# eukaryotic translation initiation factor 5A-1 (NP_001383933.1) in Gallus gallus

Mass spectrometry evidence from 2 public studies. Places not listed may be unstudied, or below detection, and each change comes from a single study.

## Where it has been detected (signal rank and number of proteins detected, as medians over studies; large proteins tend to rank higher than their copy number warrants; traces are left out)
  DF-1 cells (Gallus gallus with Infectious bursal disease virus): #200 of 2900 (1 study)
  upper beak epithelium: #220 of 1500 (1 study)
  DF-1 cells: #310 of 2800 (1 study)
  egg tooth: #240 of 1400 (1 study)